# COMMD1 COMM domain-containing protein 1 in Homo sapiens (entries 1 to 186 of 373)

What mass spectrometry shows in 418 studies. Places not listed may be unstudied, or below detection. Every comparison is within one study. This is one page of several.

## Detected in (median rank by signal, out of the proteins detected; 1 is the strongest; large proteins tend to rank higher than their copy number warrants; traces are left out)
* 2-cell embryo [rank 400 of 6100 (1 study)]
* germinal vesicle oocytes [rank 500 of 6000 (1 study)]
* blastocyst [rank 640 of 5800 (1 study)]
* OV81.2 cells [rank 1100 of 7200 (1 study)]
* cultured adipocytes [rank 1100 of 6000 (1 study)]
* bile duct [rank 970 of 4600 (1 study)]
* bone marrow mesenchymal progenitor cells [rank 930 of 3500 (1 study)]
* iPSC-derived cardiomyocytes [rank 1300 of 6200 (3 studies, 740 to 3000)]
* circulating osteoprogenitor cells [rank 990 of 2900 (1 study)]
* hepatic progenitor cells [rank 1100 of 3400 (1 study)]
* osteoblasts [rank 1700 of 7100 (1 study)]
* HepAD38 cells [rank 1400 of 4400 (1 study)]
* bone marrow mesenchymal stem cells [rank 1800 of 7100 (1 study)]
* mesenchymal stem cells [rank 1700 of 6300 (1 study)]
* hESC-derived organoids [rank 1900 of 7200 (1 study)]
* hepatocyte-like cells [rank 1300 of 3300 (1 study)]
* subcutaneous adipose tissue [rank 1600 of 4800 (2 studies, 1400 to 1800)]
* SK-N-BE(2) cells [rank 2000 of 7600 (1 study)]
* BJ fibroblasts [rank 1200 of 2500 (1 study)]
* adrenal medulla [rank 1200 of 2400 (1 study)]
* left ventricle [rank 1800 of 5600 (4 studies, 700 to 2600)]
* iPSC-derived macrophages [rank 2300 of 9100 (1 study)]
* osteosarcoma cells [rank 2100 of 7100 (1 study)]
* giant cell tumor of bone cells [rank 2100 of 7000 (1 study)]
* aortic smooth muscle cells [rank 1800 of 5300 (1 study)]
* KGN cells [rank 1700 of 4200 (2 studies, 960 to 2500)]
* fibroblasts [rank 1800 of 4700 (2 studies, 1700 to 1900)]
* RC-K8 cells [rank 2400 of 7800 (1 study)]
* cardiac endothelial cells [rank 2500 of 8400 (1 study)]
* stem cell-derived islets [rank 1900 of 4700 (1 study)]
* hematopoietic stem cells [rank 1700 of 3500 (1 study)]
* cholangiocytes [rank 2500 of 7500 (1 study)]
* blood outgrowth endothelial cells [rank 2600 of 8300 (1 study)]
* liver endothelial cells [rank 2600 of 8400 (1 study)]
* HCA2 fibroblasts [rank 1300 of 2000 (1 study)]
* lung endothelial cells [rank 2700 of 8500 (1 study)]
* synovial fibroblasts [rank 1900 of 4100 (2 studies, 950 to 2800)]
* kidney endothelial cells [rank 2700 of 8500 (1 study)]
* temporal cortex [rank 2200 of 5300 (1 study)]
* jejunal enteroids [rank 2500 of 6700 (1 study)]
* brain endothelial cells [rank 2800 of 8500 (1 study)]
* skin-derived mast cells [rank 1900 of 4100 (1 study)]
* microglia [rank 2600 of 7200 (1 study)]
* aortic endothelial cells [rank 2900 of 8600 (1 study)]
* kidney [rank 2300 of 5400 (2 studies, 2000 to 2500)]
* AMO-1 cells [rank 2300 of 5300 (1 study)]
* MRC-5 cells (Homo sapiens with Simian adenovirus Y25 with Severe acute respiratory syndrome coronavirus 2) [rank 2400 of 5900 (1 study)]
* MRC-5 cells [rank 2400 of 5900 (1 study)]
* OV231 cells [rank 2700 of 7200 (1 study)]
* adipose tissue mast cells [rank 1700 of 3000 (1 study)]
* left atrium [rank 2300 of 5300 (1 study)]
* umbilical vein endothelial cells [rank 2400 of 5600 (4 studies, 1200 to 3600)]
* telencephalic organoids [rank 2500 of 5900 (1 study)]
* DLD-1 cells [rank 3100 of 8900 (3 studies, 2500 to 3900)]
* organotypic epidermis [rank 2600 of 6700 (1 study)]
* Jurkat cells [rank 2800 of 7100 (10 studies, middle half 1800 to 3400)]
* PEO1 cells [rank 2600 of 6300 (1 study)]
* differentiated neural progenitor cells [rank 2500 of 5900 (1 study)]
* leukemic stem/progenitor cells [rank 2900 of 7800 (1 study)]
* jejunal mucosa [rank 2600 of 6400 (1 study)]
* neurons [rank 2500 of 5800 (1 study)]
* endothelial colony forming cells [rank 3000 of 8300 (1 study)]
* left ventricle myocardium [rank 1700 of 2700 (1 study)]
* cancer-associated fibroblasts [rank 2700 of 6700 (2 studies, 1800 to 3600)]
* double-positive cells [rank 2500 of 5800 (1 study)]
* monocytes [rank 2100 of 3900 (1 study)]
* skin mast cells [rank 1800 of 2900 (1 study)]
* SaOS-2 cells [rank 2400 of 5400 (2 studies, 2300 to 2600)]
* TIG-3 cells [rank 2700 of 6700 (1 study)]
* IMR-90 cells [rank 2900 of 7500 (1 study)]
* Tig120 fibroblasts [rank 2000 of 3500 (1 study)]
* stratum corneum [rank 2000 of 3500 (1 study)]
* RPE1 cells [rank 2100 of 3700 (2 studies, 1500 to 2600)]
* cervical squamous cell carcinoma cells [rank 2700 of 6300 (1 study)]
* HUVEC-CS cells [rank 2700 of 5900 (1 study)]
* liver [rank 2700 of 6000 (5 studies, 950 to 4200)]
* jejunal enterocytes [rank 2800 of 6200 (1 study)]
* choroid plexus organoids [rank 2800 of 6300 (1 study)]
* A549 cells (Homo sapiens with Influenza B virus) [rank 2600 of 5300 (1 study)]
* platelets [rank 2200 of 3800 (2 studies, 2000 to 2300)]
* lymphoblastoid cells [rank 2100 of 3600 (2 studies, 1500 to 2800)]
* memory T cells [rank 2600 of 5500 (1 study)]
* skin fibroblasts [rank 2400 of 4500 (4 studies, 1200 to 3500)]
* NCI-H2030 cells [rank 3200 of 7900 (1 study)]
* lymphoma cell lines [rank 3400 of 9100 (1 study)]
* bone marrow mesenchymal stromal cells [rank 2800 of 5800 (1 study)]
* MCF-7 cells [rank 3100 of 7200 (9 studies, middle half 2600 to 4700)]
* pancreatic cancer cell lines [rank 2100 of 3500 (1 study)]
* OPM-2 cells [rank 3300 of 8100 (1 study)]
* cerebral organoids [rank 3100 of 7200 (4 studies, 2900 to 4000)]
* A549 cells (Homo sapiens with Influenza A virus) [rank 2700 of 5600 (3 studies, 2300 to 5400)]
* Calu-3 cells (Homo sapiens with Severe acute respiratory syndrome coronavirus 2) [rank 3100 of 7400 (1 study)]
* MM.1S cells [rank 2900 of 6400 (4 studies, 2100 to 4300)]
* HFF-1 cells [rank 3000 of 6500 (2 studies, 2000 to 3900)]
* iPSC-derived myoblasts [rank 2800 of 5700 (1 study)]
* urothelial cells (Homo sapiens with BK polyomavirus) [rank 3200 of 7500 (1 study)]
* hepatocytes [rank 2300 of 3700 (2 studies, 1700 to 2800)]
* HUVEC [rank 3200 of 7500 (4 studies, 2700 to 4000)]
* myoblasts [rank 2200 of 3400 (1 study)]
* LX-2 cells [rank 3200 of 7300 (2 studies, 3000 to 3400)]
* monocyte-derived macrophages [rank 2700 of 5000 (4 studies, 2300 to 3800)]
* mobilized peripheral blood CD34+ cells [rank 3400 of 8300 (1 study)]
* myoblasts (Homo sapiens with Zika virus) [rank 2200 of 3300 (1 study)]
* SKOV3-IP1 cells [rank 3000 of 6300 (1 study)]
* kidney tubular epithelial cells [rank 3600 of 9200 (1 study)]
* neutrophils [rank 2200 of 3200 (3 studies, 1900 to 2300)]
* anterior lens capsule [rank 2800 of 5500 (1 study)]
* A549-ACE2 cells (Homo sapiens with Severe acute respiratory syndrome-related coronavirus) [rank 2900 of 5700 (1 study)]
* lung [rank 3500 of 8300 (2 studies, 3400 to 3600)]
* THP-1 macrophages [rank 2800 of 5500 (2 studies, 1900 to 3800)]
* naive T cells [rank 2800 of 5400 (1 study)]
* LPS141 cells [rank 3500 of 8200 (1 study)]
* EOL-1 cells [rank 2900 of 5900 (1 study)]
* macrophages [rank 2400 of 3900 (1 study)]
* Caco-2 cells [rank 3300 of 7100 (2 studies, 2000 to 4500)]
* HMEC-1 cells [rank 2200 of 3300 (1 study)]
* right atrium [rank 2800 of 5200 (2 studies, 2500 to 3100)]
* BeWo b30 cells [rank 2500 of 4000 (1 study)]
* ERα-CALUX cells [rank 2700 of 4700 (1 study)]
* granulosa cells [rank 2500 of 4000 (2 studies, 1900 to 3100)]
* NB4 cells [rank 3000 of 6000 (1 study)]
* U937 cells [rank 2900 of 5400 (4 studies, 1000 to 4500)]
* T cells [rank 2700 of 4900 (2 studies, 2200 to 3300)]
* HL-60 cells [rank 2900 of 5500 (2 studies, 2500 to 3300)]
* BT-549 cells [rank 2700 of 4800 (1 study)]
* AML blasts [rank 2800 of 5000 (1 study)]
* peripheral blood mononuclear cells [rank 3200 of 6500 (2 studies, 2700 to 3600)]
* dermal lymphatic endothelial cells [rank 2700 of 4600 (1 study)]
* urothelial cells [rank 3400 of 7500 (1 study)]
* iPSC-derived endothelial cells [rank 3300 of 6700 (1 study)]
* blood neutrophils [rank 2600 of 4200 (2 studies, 2200 to 3100)]
* kidney cortex [rank 3200 of 6200 (1 study)]
* bone marrow stromal stem cells [rank 2500 of 3700 (1 study)]
* iPSC-derived midbrain dopaminergic neurons [rank 3400 of 6800 (2 studies, 3200 to 3500)]
* skeletal muscle myotubes [rank 2400 of 3600 (1 study)]
* renal proximal tubular epithelial cells [rank 3500 of 7500 (1 study)]
* skin organoid epidermis [rank 3400 of 7100 (1 study)]
* intestinal epithelial cell monolayers [rank 3000 of 5500 (1 study)]
* peripheral blood AML blasts [rank 3000 of 5500 (1 study)]
* HBEC3-KT cells [rank 2800 of 4600 (1 study)]
* iPSC-derived neurons [rank 3500 of 7400 (2 studies, 3200 to 3900)]
* renal proximal tubular epithelial cells (Homo sapiens with BK polyomavirus) [rank 3600 of 7500 (1 study)]
* ML-2 cells [rank 3200 of 5800 (1 study)]
* tumor [rank 3300 of 6200 (1 study)]
* U2OS cells [rank 3400 of 6600 (11 studies, middle half 2500 to 4100)]
* myotubes [rank 2900 of 4800 (1 study)]
* cancer cell lines [rank 3500 of 6900 (2 studies, 2800 to 4200)]
* heart left ventricle [rank 3400 of 6800 (2 studies, 3200 to 3700)]
* hTERT RPE-1 cells [rank 3700 of 7800 (2 studies, 3600 to 3800)]
* myocardium [rank 3300 of 6000 (1 study)]
* testis [rank 3200 of 5700 (1 study)]
* KG-1a cells [rank 3300 of 6000 (1 study)]
* SD-1 cells [rank 3200 of 5700 (1 study)]
* blood platelets [rank 2700 of 4100 (1 study)]
* A549-ACE2 cells (Homo sapiens with Severe acute respiratory syndrome coronavirus 2) [rank 3300 of 5700 (3 studies, 3200 to 3500)]
* dermal fibroblasts [rank 3300 of 5800 (5 studies, 2600 to 3900)]
* cardiac organoids [rank 3500 of 6600 (1 study)]
* A549-ACE2 cells [rank 3300 of 5700 (3 studies, 3200 to 3500)]
* vertebra [rank 3300 of 5700 (1 study)]
* UT-7 cells [rank 3300 of 5900 (1 study)]
* HEK293T cells [rank 3700 of 7100 (14 studies, middle half 2600 to 4800)]
* MOLM-13 cells [rank 3800 of 7600 (2 studies, 3400 to 4200)]
* MV4-11 cells [rank 3700 of 7000 (4 studies, 2400 to 4400)]
* N/TERT keratinocytes [rank 3000 of 4700 (1 study)]
* peripheral blood leukemia cells [rank 3300 of 5500 (1 study)]
* THP-1 cells [rank 3400 of 6100 (3 studies, 2600 to 4600)]
* LS174T cells [rank 3400 of 6000 (1 study)]
* HFFF-TERT fibroblasts [rank 3600 of 6900 (2 studies, 3000 to 4300)]
* BLM cells [rank 3900 of 7700 (1 study)]
* interventricular septum [rank 3300 of 5400 (1 study)]
* VL-17A cells [rank 3500 of 6100 (1 study)]
* PLB-985 cells [rank 3400 of 5900 (1 study)]
* PANC-1 cells [rank 3800 of 7200 (4 studies, 3100 to 4200)]
* pancreatic tumor [rank 4100 of 8200 (2 studies, 3400 to 4700)]
* iPSC-derived astrocytes [rank 3700 of 6900 (2 studies, 3700 to 3800)]
* 1BR3-hTERT cells [rank 3800 of 7400 (1 study)]
* induced neurons [rank 4000 of 8100 (2 studies, 2200 to 5900)]
* MM6 cells [rank 3500 of 5900 (1 study)]
* SET-2 cells [rank 3500 of 5900 (1 study)]
* SK-MEL-147 cells [rank 4000 of 8000 (1 study)]
* H4 cells [rank 3200 of 5100 (1 study)]
* NCI-H1975 cells [rank 4000 of 7900 (1 study)]
* HLE-B3 cells [rank 3100 of 4600 (1 study)]
* Ewing sarcoma xenograft tumors (Homo sapiens with Mus musculus) [rank 3400 of 5600 (1 study)]
* liver sinusoidal endothelial cells [rank 3700 of 6800 (1 study)]
* HT-1080 cells [rank 3700 of 6600 (2 studies, 2400 to 4900)]